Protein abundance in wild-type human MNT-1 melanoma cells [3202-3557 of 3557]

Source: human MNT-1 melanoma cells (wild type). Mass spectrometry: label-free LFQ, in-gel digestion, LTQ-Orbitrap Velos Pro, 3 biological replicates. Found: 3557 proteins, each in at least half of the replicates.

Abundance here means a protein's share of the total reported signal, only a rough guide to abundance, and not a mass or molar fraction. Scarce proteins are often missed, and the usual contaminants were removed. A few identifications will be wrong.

rank	symbol	accession	protein	share (ppm)
3202	PALS2	Q9NZW5	Protein PALS2	20
3203	MRPL44	Q9H9J2	Large ribosomal subunit protein mL44	20
3204	ZNF326	Q5BKZ1	DBIRD complex subunit ZNF326	20
3205	ATM	Q13315	Serine-protein kinase ATM	20
3206	KNL1	Q8NG31	Outer kinetochore KNL1 complex subunit KNL1	20
3207	NOP16	Q9Y3C1	Nucleolar protein 16	20
3208	AK4	P27144	Adenylate kinase 4, mitochondrial	20
3209	LZIC	Q8WZA0	Protein LZIC	20
3210	IRF2BP1	Q8IU81	Interferon regulatory factor 2-binding protein 1	20
3211	TSPO	P30536	Translocator protein	20
3212	ZBTB8OS	Q8IWT0	Protein archease	20
3213	PIK3CA	P42336	Phosphatidylinositol 4,5-bisphosphate 3-kinase catalytic subunit alpha isoform	20
3214	NR2C2AP	Q86WQ0	Nuclear receptor 2C2-associated protein	20
3215	PSMB8	P28062	Proteasome subunit beta type-8	20
3216	UBL4A	P11441	Ubiquitin-like protein 4A	20
3217	PPA2	Q9H2U2	Inorganic pyrophosphatase 2, mitochondrial	20
3218	SCFD2	Q8WU76	Sec1 family domain-containing protein 2	20
3219	NEDD8	Q15843	Ubiquitin-like protein NEDD8	20
3220	EXOSC7	Q15024	Exosome complex component RRP42	20
3221	MIEN1	Q9BRT3	Migration and invasion enhancer 1	20
3222	HEATR6	Q6AI08	HEAT repeat-containing protein 6	19
3223	CIAO2B	Q9Y3D0	Cytosolic iron-sulfur assembly component 2B	19
3224	PSME3IP1	Q9GZU8	PSME3-interacting protein	19
3225	NIPSNAP3A	Q9UFN0	Protein NipSnap homolog 3A	19
3226	GPRIN1	Q7Z2K8	G protein-regulated inducer of neurite outgrowth 1	19
3227	RPRD1A	Q96P16	Regulation of nuclear pre-mRNA domain-containing protein 1A	19
3228	TGFB1I1	O43294	Transforming growth factor beta-1-induced transcript 1 protein	19
3229	PARD3	Q8TEW0	Partitioning defective 3 homolog	19
3230	SCO1	O75880	Protein SCO1 homolog, mitochondrial	19
3231	PRKAG1	P54619	5'-AMP-activated protein kinase subunit gamma-1	19
3232	CCDC25	Q86WR0	Coiled-coil domain-containing protein 25	19
3233	RRAGA/RRAGB	Q7L523	Ras-related GTP-binding protein A	19
3234	RFLNB	Q8N5W9	Refilin-B	19
3235	RNASEH2A	O75792	Ribonuclease H2 subunit A	19
3236	CMBL	Q96DG6	Carboxymethylenebutenolidase homolog	19
3237	TXNDC9	O14530	Thioredoxin domain-containing protein 9	19
3238	ZNFX1	Q9P2E3	NFX1-type zinc finger-containing protein 1	19
3239	GID8	Q9NWU2	Glucose-induced degradation protein 8 homolog	19
3240	ATPAF1	Q5TC12	ATP synthase mitochondrial F1 complex assembly factor 1	19
3241	EXOSC3	Q9NQT5	Exosome complex component RRP40	19
3242	EP400	Q96L91	E1A-binding protein p400	19
3243	GFM2	Q969S9	Ribosome-releasing factor 2, mitochondrial	19
3244	MRPL15	Q9P015	Large ribosomal subunit protein uL15m	19
3245	PRRC2B	Q5JSZ5	Protein PRRC2B	19
3246	FANCG	O15287	Fanconi anemia group G protein	19
3247	OS9	Q13438	Protein OS-9	19
3248	PPP4R3B	Q5MIZ7	Serine/threonine-protein phosphatase 4 regulatory subunit 3B	18
3249	CCDC124	Q96CT7	Coiled-coil domain-containing protein 124	18
3250	PDZD11	Q5EBL8	PDZ domain-containing protein 11	18
3251	TAF6L	Q9Y6J9	TAF6-like RNA polymerase II p300/CBP-associated factor-associated factor 65 kDa subunit 6L	18
3252	SURF1	Q15526	Surfeit locus protein 1	18
3253	ARL2	P36404	ADP-ribosylation factor-like protein 2	18
3254	ASF1A	Q9Y294	Histone chaperone ASF1A	18
3255	MBD3	O95983	Methyl-CpG-binding domain protein 3	18
3256	CCS	O14618	Copper chaperone for superoxide dismutase	18
3257	TMEM11	P17152	Transmembrane protein 11, mitochondrial	18
3258	RINT1	Q6NUQ1	RAD50-interacting protein 1	18
3259	TOP2A	P11388	DNA topoisomerase 2-alpha	18
3260	CELF1	Q92879	CUGBP Elav-like family member 1	18
3261	RABGGTB	P53611	Geranylgeranyl transferase type-2 subunit beta	18
3262	NDUFAF2	Q8N183	NADH dehydrogenase [ubiquinone] 1 alpha subcomplex assembly factor 2	18
3263	LIMD1	Q9UGP4	LIM domain-containing protein 1	18
3264	STX6	O43752	Syntaxin-6	18
3265	STARD10	Q9Y365	START domain-containing protein 10	18
3266	NUP37	Q8NFH4	Nucleoporin Nup37	18
3267	ATN1	P54259	Atrophin-1	18
3268	ALYREF	Q86V81	THO complex subunit 4	18
3269	MRPL48	Q96GC5	Large ribosomal subunit protein mL48	18
3270	PPIL4	Q8WUA2	Peptidyl-prolyl cis-trans isomerase-like 4	18
3271	PCF11	O94913	Pre-mRNA cleavage complex 2 protein Pcf11	18
3272	UBL7	Q96S82	Ubiquitin-like protein 7	18
3273	PPARGC1B	Q86YN6	Peroxisome proliferator-activated receptor gamma coactivator 1-beta	18
3274	ACOX3	O15254	Peroxisomal acyl-coenzyme A oxidase 3	17
3275	NT5C2	P49902	Cytosolic purine 5'-nucleotidase	17
3276	EHBP1L1	Q8N3D4	EH domain-binding protein 1-like protein 1	17
3277	RRS1	Q15050	Ribosome biogenesis regulatory protein homolog	17
3278	WASHC2C	Q9Y4E1	WASH complex subunit 2C	17
3279	TRAPPC11	Q7Z392	Trafficking protein particle complex subunit 11	17
3280	COA7	Q96BR5	Cytochrome c oxidase assembly factor 7	17
3281	EXOSC5	Q9NQT4	Exosome complex component RRP46	17
3282	ACYP1	P07311	Acylphosphatase-1	17
3283	RAB8B	Q92930	Ras-related protein Rab-8B	17
3284	MRPS25	P82663	Small ribosomal subunit protein mS25	17
3285	ASF1B	Q9NVP2	Histone chaperone ASF1B	17
3286	CDV3	Q9UKY7	Protein CDV3 homolog	17
3287	GHITM	Q9H3K2	Growth hormone-inducible transmembrane protein	17
3288	CA2	P00918	Carbonic anhydrase 2	17
3289	ERCC4	Q92889	DNA repair endonuclease XPF	17
3290	TRIR	Q9BQ61	Telomerase RNA component interacting RNase	17
3291	ZZEF1	O43149	Zinc finger ZZ-type and EF-hand domain-containing protein 1	17
3292	DHRS7B	Q6IAN0	Dehydrogenase/reductase SDR family member 7B	17
3293	BPHL	Q86WA6	Serine hydrolase BPHL	17
3294	PLRG1	O43660	Pleiotropic regulator 1	17
3295	RDH13	Q8NBN7	Retinol dehydrogenase 13	17
3296	CCND1	P24385	G1/S-specific cyclin-D1	17
3297	SIRT1	Q96EB6	NAD-dependent protein deacetylase sirtuin-1	17
3298	SPDL1	Q96EA4	Protein Spindly	17
3299	APOOL	Q6UXV4	MICOS complex subunit MIC27	17
3300	SCO2	O43819	Protein SCO2 homolog, mitochondrial	17
3301	OXNAD1	Q96HP4	Oxidoreductase NAD-binding domain-containing protein 1	17
3302	TAF6	P49848	Transcription initiation factor TFIID subunit 6	17
3303	ADD2	P35612	Beta-adducin	17
3304	SLC23A2	Q9UGH3	Solute carrier family 23 member 2	17
3305	CHMP6	Q96FZ7	Charged multivesicular body protein 6	17
3306	PSMG3	Q9BT73	Proteasome assembly chaperone 3	16
3307	ARMH3	Q5T2E6	Armadillo-like helical domain-containing protein 3	16
3308	UBE2S	Q16763	Ubiquitin-conjugating enzyme E2 S	16
3309	TSEN34	Q9BSV6	tRNA-splicing endonuclease subunit Sen34	16
3310	SMARCAD1	Q9H4L7	SWI/SNF-related matrix-associated actin-dependent regulator of chromatin subfamily A containing DEAD/H box 1	16
3311	MRPL1	Q9BYD6	Large ribosomal subunit protein uL1m	16
3312	JUP	P14923	Junction plakoglobin	16
3313	LRWD1	Q9UFC0	Leucine-rich repeat and WD repeat-containing protein 1	16
3314	NDUFB7	P17568	NADH dehydrogenase [ubiquinone] 1 beta subcomplex subunit 7	16
3315	UTP25	Q68CQ4	U3 small nucleolar RNA-associated protein 25 homolog	16
3316	MDN1	Q9NU22	Midasin	16
3317	UAP1	Q16222	UDP-N-acetylhexosamine pyrophosphorylase	16
3318	TMEM120A	Q9BXJ8	Transmembrane protein 120A	16
3319	AASDHPPT	Q9NRN7	L-aminoadipate-semialdehyde dehydrogenase-phosphopantetheinyl transferase	16
3320	NHP2	Q9NX24	H/ACA ribonucleoprotein complex subunit 2	16
3321	ATAD3B	Q5T9A4	ATPase family AAA domain-containing protein 3B	16
3322	SEC11C	Q9BY50	Signal peptidase complex catalytic subunit SEC11C	16
3323	LTV1	Q96GA3	Protein LTV1 homolog	16
3324	GTF2H1	P32780	General transcription factor IIH subunit 1	16
3325	FMN1	Q68DA7	Formin-1	16
3326	SPECC1L	Q69YQ0	Cytospin-A	16
3327	SUN2	Q9UH99	SUN domain-containing protein 2	16
3328	FN3K	Q9H479	Fructosamine-3-kinase	16
3329	VTI1B	Q9UEU0	Vesicle transport through interaction with t-SNAREs homolog 1B	16
3330	TRIM21	P19474	E3 ubiquitin-protein ligase TRIM21	16
3331	INTS14	Q96SY0	Integrator complex subunit 14	16
3332	PIK3R2	O00459	Phosphatidylinositol 3-kinase regulatory subunit beta	16
3333	HSD17B11	Q8NBQ5	Estradiol 17-beta-dehydrogenase 11	15
3334	TP53RK	Q96S44	EKC/KEOPS complex subunit TP53RK	15
3335	FASTKD1	Q53R41	FAST kinase domain-containing protein 1, mitochondrial	15
3336	NME4	O00746	Nucleoside diphosphate kinase, mitochondrial	15
3337	ASXL2	Q76L83	Putative Polycomb group protein ASXL2	15
3338	ADI1	Q9BV57	Acireductone dioxygenase	15
3339	DNAJB6	O75190	DnaJ homolog subfamily B member 6	15
3340	TARS3	A2RTX5	Threonine--tRNA ligase 2, cytoplasmic	15
3341	CHEK2	O96017	Serine/threonine-protein kinase Chk2	15
3342	TMEM30A	Q9NV96	Cell cycle control protein 50A	15
3343	MANF	P55145	Mesencephalic astrocyte-derived neurotrophic factor	15
3344	MOCS2	O96007	Molybdopterin synthase catalytic subunit	15
3345	ORMDL2/ORMDL1	Q53FV1	ORM1-like protein 2	15
3346	CRK	P46108	Adapter molecule crk	15
3347	ISCA1	Q9BUE6	Iron-sulfur cluster assembly 1 homolog, mitochondrial	15
3348	MRPL50	Q8N5N7	Large ribosomal subunit protein mL50	15
3349	MRTO4	Q9UKD2	mRNA turnover protein 4 homolog	15
3350	MTPAP	Q9NVV4	Poly(A) RNA polymerase, mitochondrial	15
3351	DHRS4	Q9BTZ2	Dehydrogenase/reductase SDR family member 4	15
3352	TSNAX	Q99598	Translin-associated protein X	15
3353	GNPAT	O15228	Dihydroxyacetone phosphate acyltransferase	15
3354	RAB6A	P20340	Ras-related protein Rab-6A	15
3355	HPS1	Q92902	BLOC-3 complex member HPS1	15
3356	RIN1	Q13671	Ras and Rab interactor 1	15
3357	EMP3	P54852	Epithelial membrane protein 3	15
3358	STX8	Q9UNK0	Syntaxin-8	15
3359	SLC25A32	Q9H2D1	Solute carrier family 25 member 32	15
3360	MMAB	Q96EY8	Corrinoid adenosyltransferase MMAB	15
3361	ACP5	P13686	Tartrate-resistant acid phosphatase type 5	15
3362	TRAPPC2L	Q9UL33	Trafficking protein particle complex subunit 2-like protein	15
3363	STAT5B	P51692	Signal transducer and activator of transcription 5B	14
3364	RAB43	Q86YS6	Ras-related protein Rab-43	14
3365	ATG2A	Q2TAZ0	Autophagy-related protein 2 homolog A	14
3366	VMA22	Q96NT0	Vacuolar ATPase assembly protein VMA22	14
3367	SOWAHC	Q53LP3	Ankyrin repeat domain-containing protein SOWAHC	14
3368	COMMD1	Q8N668	COMM domain-containing protein 1	14
3369	ETV3	P41162	ETS translocation variant 3	14
3370	AATF	Q9NY61	Protein AATF	14
3371	SPIRE1	Q08AE8	Protein spire homolog 1	14
3372	DNAJC21	Q5F1R6	DnaJ homolog subfamily C member 21	14
3373	MSH3	P20585	DNA mismatch repair protein Msh3	14
3374	EIF1B	O60739	Eukaryotic translation initiation factor 1b	14
3375	SUPT4H1	P63272	Transcription elongation factor SPT4	14
3376	LRRC57	Q8N9N7	Leucine-rich repeat-containing protein 57	14
3377	DPH1	Q9BZG8	2-(3-amino-3-carboxypropyl)histidine synthase subunit 1	14
3378	CIAO2A	Q9H5X1	Cytosolic iron-sulfur assembly component 2A	14
3379	MRPL20	Q9BYC9	Large ribosomal subunit protein bL20m	14
3380	CWC27	Q6UX04	Spliceosome-associated protein CWC27 homolog	14
3381	SLC30A7	Q8NEW0	Zinc transporter 7	14
3382	RFTN1	Q14699	Raftlin	14
3383	PDXP	Q96GD0	Chronophin	14
3384	VMA12	Q8N511	Vacuolar ATPase assembly protein VMA12	14
3385	NQO2	P16083	Ribosyldihydronicotinamide dehydrogenase [quinone]	14
3386	LDAH	Q9H6V9	Lipid droplet-associated hydrolase	14
3387	CASP6	P55212	Caspase-6	14
3388	NOA1	Q8NC60	Nitric oxide-associated protein 1	14
3389	COX15	Q7KZN9	Heme A synthase COX15	13
3390	CHMP5	Q9NZZ3	Charged multivesicular body protein 5	13
3391	NXF1	Q9UBU9	Nuclear RNA export factor 1	13
3392	BET1	O15155	BET1 homolog	13
3393	RAD9A	Q99638	Cell cycle checkpoint control protein RAD9A	13
3394	PPP1R14B/LIMK2	Q96C90	Protein phosphatase 1 regulatory subunit 14B	13
3395	BCAS3	Q9H6U6	BCAS3 microtubule associated cell migration factor	13
3396	FLCN	Q8NFG4	Folliculin	13
3397	ERGIC1	Q969X5	Endoplasmic reticulum-Golgi intermediate compartment protein 1	13
3398	PYCR2	Q96C36	Pyrroline-5-carboxylate reductase 2	13
3399	AP4B1	Q9Y6B7	AP-4 complex subunit beta-1	13
3400	CAMLG	P49069	Guided entry of tail-anchored proteins factor CAMLG	13
3401	COX11	Q9Y6N1	Cytochrome c oxidase assembly protein COX11, mitochondrial	13
3402	MRPS11	P82912	Small ribosomal subunit protein uS11m	13
3403	MTM1	Q13496	Myotubularin	13
3404	PEX1	O43933	Peroxisomal ATPase PEX1	13
3405	TMEM50A	O95807	Transmembrane protein 50A	13
3406	COPS5	Q92905	COP9 signalosome complex subunit 5	13
3407	DIMT1	Q9UNQ2	Dimethyladenosine transferase	13
3408	ZNF687	Q8N1G0	Zinc finger protein 687	13
3409	TPCN1	Q9ULQ1	Two pore channel protein 1	13
3410	DUSP12	Q9UNI6	Dual specificity protein phosphatase 12	12
3411	NME3	Q13232	Nucleoside diphosphate kinase 3	12
3412	GTF2B	Q00403	Transcription initiation factor IIB	12
3413	CHMP1A	Q9HD42	Charged multivesicular body protein 1a	12
3414	RANBP3	Q9H6Z4	Ran-binding protein 3	12
3415	ANAPC5	Q9UJX4	Anaphase-promoting complex subunit 5	12
3416	FHL2	Q14192	Four and a half LIM domains protein 2	12
3417	BCAP29	Q9UHQ4	B-cell receptor-associated protein 29	12
3418	PNPLA4	P41247	Patatin-like phospholipase domain-containing protein 4	12
3419	DSP	P15924	Desmoplakin	12
3420	TDP1	Q9NUW8	Tyrosyl-DNA phosphodiesterase 1	12
3421	TEX2	Q8IWB9	Testis-expressed protein 2	12
3422	FADD	Q13158	FAS-associated death domain protein	12
3423	BRI3BP	Q8WY22	BRI3-binding protein	12
3424	ORC3	Q9UBD5	Origin recognition complex subunit 3	12
3425	UBL3	O95164	Ubiquitin-like protein 3	12
3426	LRMDA	Q9H2I8	Leucine-rich melanocyte differentiation-associated protein	12
3427	PMS1	P54277	PMS1 protein homolog 1	12
3428	MRPL53	Q96EL3	Large ribosomal subunit protein mL53	12
3429	PUDP	Q08623	Pseudouridine-5'-phosphatase	12
3430	NACC2	Q96BF6	Nucleus accumbens-associated protein 2	11
3431	LRRC41	Q15345	Leucine-rich repeat-containing protein 41	11
3432	HDDC3	Q8N4P3	Guanosine-3',5'-bis(diphosphate) 3'-pyrophosphohydrolase MESH1	11
3433	TAMM41	Q96BW9	Phosphatidate cytidylyltransferase, mitochondrial	11
3434	TMEM126A	Q9H061	Transmembrane protein 126A	11
3435	MAN2C1	Q9NTJ4	Alpha-mannosidase 2C1	11
3436	MRPS33	Q9Y291	Small ribosomal subunit protein mS33	11
3437	CUL5	Q93034	Cullin-5	11
3438	TRAPPC4	Q9Y296	Trafficking protein particle complex subunit 4	11
3439	NECAP2	Q9NVZ3	Adaptin ear-binding coat-associated protein 2	11
3440	AMBRA1	Q9C0C7	Activating molecule in BECN1-regulated autophagy protein 1	11
3441	TBC1D2B	Q9UPU7	TBC1 domain family member 2B	11
3442	XPO6	Q96QU8	Exportin-6	11
3443	SMG1	Q96Q15	Serine/threonine-protein kinase SMG1	11
3444	DCUN1D5	Q9BTE7	DCN1-like protein 5	11
3445	RPP25L	Q8N5L8	Ribonuclease P protein subunit p25-like protein	11
3446	TPRKB	Q9Y3C4	EKC/KEOPS complex subunit TPRKB	11
3447	PRORP	O15091	Mitochondrial ribonuclease P catalytic subunit	11
3448	NDUFS6	O75380	NADH dehydrogenase [ubiquinone] iron-sulfur protein 6, mitochondrial	11
3449	SORBS1	Q9BX66	Sorbin and SH3 domain-containing protein 1	11
3450	SDR39U1	Q9NRG7	Epimerase family protein SDR39U1	11
3451	PRPF39	Q86UA1	Pre-mRNA-processing factor 39	10
3452	GOLGA3	Q08378	Golgin subfamily A member 3	10
3453	RARS2	Q5T160	Probable arginine--tRNA ligase, mitochondrial	10
3454	TPMT	P51580	Thiopurine S-methyltransferase	10
3455	MRGBP	Q9NV56	MRG/MORF4L-binding protein	10
3456	NRAS	P01111	GTPase NRas	10
3457	RNASET2	O00584	Ribonuclease T2	10
3458	TMEM128	Q5BJH2	Transmembrane protein 128	10
3459	PYROXD1	Q8WU10	Pyridine nucleotide-disulfide oxidoreductase domain-containing protein 1	10
3460	BAZ1A	Q9NRL2	Bromodomain adjacent to zinc finger domain protein 1A	10
3461	PTP4A2/PTP4A1	Q12974	Protein tyrosine phosphatase type IVA 2	10
3462	FLYWCH2	Q96CP2	FLYWCH family member 2	10
3463	PAPOLG	Q9BWT3	Poly(A) polymerase gamma	10
3464	FN3KRP	Q9HA64	Ketosamine-3-kinase	10
3465	RPL10	F8W7C6	Ribosomal protein L10	10
3466	EHMT2	Q96KQ7	Histone-lysine N-methyltransferase EHMT2	10
3467	ETFDH	Q16134	Electron transfer flavoprotein-ubiquinone oxidoreductase, mitochondrial	10
3468	BRCC3	P46736	Lys-63-specific deubiquitinase BRCC36	9.9
3469	RBSN	Q9H1K0	Rabenosyn-5	9.8
3470	SRP19	P09132	Signal recognition particle 19 kDa protein	9.8
3471	MRPL9	Q9BYD2	Large ribosomal subunit protein bL9m	9.8
3472	STX16	O14662	Syntaxin-16	9.8
3473	OTUD6B	Q8N6M0	Deubiquitinase OTUD6B	9.7
3474	RPP30	P78346	Ribonuclease P protein subunit p30	9.7
3475	FN1	P02751	Fibronectin	9.7
3476	PWP2	Q15269	Periodic tryptophan protein 2 homolog	9.7
3477	CNOT4	O95628	CCR4-NOT transcription complex subunit 4	9.6
3478	UACA	Q9BZF9	Uveal autoantigen with coiled-coil domains and ankyrin repeats	9.5
3479	CBR3	O75828	Carbonyl reductase [NADPH] 3	9.4
3480	STX10	O60499	Syntaxin-10	9.4
3481	REL	Q04864	Proto-oncogene c-Rel	9.3
3482	MOCOS	Q96EN8	Molybdenum cofactor sulfurase	9.2
3483	GABARAPL2	P60520	Gamma-aminobutyric acid receptor-associated protein-like 2	9
3484	VPS25	Q9BRG1	Vacuolar protein-sorting-associated protein 25	8.9
3485	ISG15	P05161	Ubiquitin-like protein ISG15	8.9
3486	SNRPG/SNRPGP15	P62308	Small nuclear ribonucleoprotein G	8.9
3487	PITHD1	Q9GZP4	PITH domain-containing protein 1	8.9
3488	NDOR1	Q9UHB4	NADPH-dependent diflavin oxidoreductase 1	8.8
3489	HDHD3	Q9BSH5	Haloacid dehalogenase-like hydrolase domain-containing protein 3	8.8
3490	COMMD10	Q9Y6G5	COMM domain-containing protein 10	8.8
3491	UBE2G1	P62253	Ubiquitin-conjugating enzyme E2 G1	8.7
3492	TSPAN14	Q8NG11	Tetraspanin-14	8.6
3493	RNF170	Q96K19	E3 ubiquitin-protein ligase RNF170	8.5
3494	AKAP13	Q12802	A-kinase anchor protein 13	8.5
3495	CPPED1	Q9BRF8	Serine/threonine-protein phosphatase CPPED1	8.5
3496	URGCP	Q8TCY9	Up-regulator of cell proliferation	8.5
3497	NIFK	Q9BYG3	MKI67 FHA domain-interacting nucleolar phosphoprotein	8.4
3498	CAMSAP2	Q08AD1	Calmodulin-regulated spectrin-associated protein 2	8.4
3499	TMEM41A	Q96HV5	Transmembrane protein 41A	8.4
3500	KRAS/HRAS	P01116	GTPase KRas	8.3
3501	TATDN1	Q6P1N9	Deoxyribonuclease TATDN1	8.3
3502	MTMR6	Q9Y217	Phosphatidylinositol-3,5-bisphosphate 3-phosphatase MTMR6	8.3
3503	CNOT7	Q9UIV1	CCR4-NOT transcription complex subunit 7	8.2
3504	CHCHD6	Q9BRQ6	MICOS complex subunit MIC25	8.2
3505	RWDD4	Q6NW29	RWD domain-containing protein 4	8.2
3506	NCS1	P62166	Neuronal calcium sensor 1	8.2
3507	ATPAF2	Q8N5M1	ATP synthase mitochondrial F1 complex assembly factor 2	8
3508	ISOC2	Q96AB3	Isochorismatase domain-containing protein 2	8
3509	CSNK1A1	P48729	Casein kinase I isoform alpha	7.9
3510	SDSL	Q96GA7	Serine dehydratase-like	7.9
3511	DERA	Q9Y315	Deoxyribose-phosphate aldolase	7.8
3512	PCID2	Q5JVF3	PCI domain-containing protein 2	7.7
3513	SPC24	K7EJH0	Kinetochore protein Spc24	7.6
3514	DHX40	Q8IX18	Probable ATP-dependent RNA helicase DHX40	7.6
3515	HDAC4	P56524	Histone deacetylase 4	7.6
3516	STATH	P02808	Statherin	7.4
3517	MNAT1	P51948	CDK-activating kinase assembly factor MAT1	7.3
3518	VPS26C	O14972	Vacuolar protein sorting-associated protein 26C	7.1
3519	YEATS4	O95619	YEATS domain-containing protein 4	7
3520	SPRYD7	Q5W111	SPRY domain-containing protein 7	7
3521	SEH1L	Q96EE3	Nucleoporin SEH1	6.9
3522	MORF4L2	Q15014	Mortality factor 4-like protein 2	6.9
3523	STX4	Q12846	Syntaxin-4	6.8
3524	RAB22A	Q9UL26	Ras-related protein Rab-22A	6.8
3525	DENND5B/DENND5A	Q6ZUT9	DENN domain-containing protein 5B	6.7
3526	CAPN5	O15484	Calpain-5	6.7
3527	RPP38	P78345	Ribonuclease P protein subunit p38	6.6
3528	PTPMT1	Q8WUK0	Phosphatidylglycerophosphatase and protein-tyrosine phosphatase 1	6.6
3529	BUD23	O43709	18S rRNA (guanine-N(7))-methyltransferase	6.5
3530	STX12	Q86Y82	Syntaxin-12	6.4
3531	WRNIP1	Q96S55	ATPase WRNIP1	6.4
3532	SLX9	Q9NSI2	Ribosome biogenesis protein SLX9 homolog	6.4
3533	TMEM126B	Q8IUX1	Complex I assembly factor TMEM126B, mitochondrial	6.1
3534	EXOSC1	Q9Y3B2	Exosome complex component CSL4	6.1
3535	HECTD4	Q9Y4D8	Probable E3 ubiquitin-protein ligase HECTD4	6
3536	RBBP9	O75884	Serine hydrolase RBBP9	5.9
3537	GSTCD	Q8NEC7	Glutathione S-transferase C-terminal domain-containing protein	5.8
3538	MRPL16	Q9NX20	Large ribosomal subunit protein uL16m	5.8
3539	LSM14A	Q8ND56	Protein LSM14 homolog A	5.7
3540	BLOC1S1	P78537	Biogenesis of lysosome-related organelles complex 1 subunit 1	5.6
3541	MRPL14	Q6P1L8	Large ribosomal subunit protein uL14m	5.6
3542	POLR3A	O14802	DNA-directed RNA polymerase III subunit RPC1	5.6
3543	NPRL3	Q12980	GATOR1 complex protein NPRL3	5.4
3544	KCTD12	Q96CX2	BTB/POZ domain-containing protein KCTD12	5.4
3545	SRR	Q9GZT4	Serine racemase	5.4
3546	RPIA	P49247	Ribose-5-phosphate isomerase	5.3
3547	RPL22L1	Q6P5R6	Ribosomal protein eL22-like	5.3
3548	LRP8	Q14114	Low-density lipoprotein receptor-related protein 8	5.1
3549	DBNL	Q9UJU6	Drebrin-like protein	4.9
3550	TAB2	Q9NYJ8	TGF-beta-activated kinase 1 and MAP3K7-binding protein 2	4.9
3551	SLC25A10	Q9UBX3	Mitochondrial dicarboxylate carrier	4.7
3552	MGME1	Q9BQP7	Mitochondrial genome maintenance exonuclease 1	3.8
3553	PYM1	Q9BRP8	Partner of Y14 and mago	3.6
3554	DNAJC25	Q9H1X3	DnaJ homolog subfamily C member 25	3.1
3555	LGALS1	P09382	Galectin-1	2.5
3556	TLK1	Q9UKI8	Serine/threonine-protein kinase tousled-like 1	1.7
3557	MRPL18	Q9H0U6	Large ribosomal subunit protein uL18m	0.89